Sus scrofa RHOG, Rho-related GTP-binding protein RhoG [Q06AT6]

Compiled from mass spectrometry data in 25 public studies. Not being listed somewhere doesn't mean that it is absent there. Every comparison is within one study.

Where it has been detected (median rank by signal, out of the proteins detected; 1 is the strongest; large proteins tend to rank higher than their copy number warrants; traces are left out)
* lung — rank 400 of 4600 (1 study)
* airway leukocytes — rank 330 of 2400 (1 study)
* cecum — rank 630 of 3500 (1 study)
* proximal colon — rank 660 of 3500 (1 study)
* caudate nucleus — rank 790 of 5100 (1 study)
* lung lower lobe — rank 650 of 3200 (1 study)
* lung upper lobe — rank 640 of 2900 (1 study)
* lung — rank 920 of 4200 (2 studies, 820 to 1000)
* pancreatic ductal organoids — rank 1500 of 8300 (1 study)
* jejunum — rank 990 of 3500 (1 study)
* IPEC-J2 cells (Sus scrofa with Salmonella enterica) — rank 830 of 2100 (1 study)
* liver — rank 1600 of 5600 (1 study)
* glomerulus — rank 780 of 1400 (1 study)
* peripheral blood mononuclear cells — rank 1200 of 2800 (1 study)
* anterior pituitary cells — rank 1900 of 6400 (1 study)
* IPEC-J2 cells — rank 1100 of 2000 (1 study)
* artery — rank 1100 of 2100 (1 study)
* breast — rank 1100 of 2200 (1 study)
* stomach pylorus — rank 1400 of 3000 (1 study)
* cerebral cortex — rank 1800 of 4600 (1 study)
* distal colon — rank 1600 of 3200 (1 study)
* ileum — rank 1600 of 3300 (1 study)
* granulosa cells — rank 1900 of 3700 (2 studies, 1200 to 2600)
* pancreas — rank 2600 of 6500 (2 studies, 2300 to 2900)
* endometrium — rank 2400 of 5100 (1 study)
* duodenum — rank 2000 of 3500 (1 study)
* right atrium — rank 3400 of 5200 (1 study)

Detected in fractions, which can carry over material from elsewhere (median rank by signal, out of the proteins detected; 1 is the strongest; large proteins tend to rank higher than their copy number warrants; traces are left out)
* gastric parietal cells, tubulovesicles — rank 130 of 2400 (1 study)
* gastric parietal cells, stimulation-associated vesicles — rank 240 of 2400 (1 study)
* seminal plasma, extracellular vesicles — rank 220 of 1500 (4 studies, 190 to 290)

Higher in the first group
* backfat of Ningxiang barrow pigs; 360 days vs 60 days of age: 1.3x (n=3)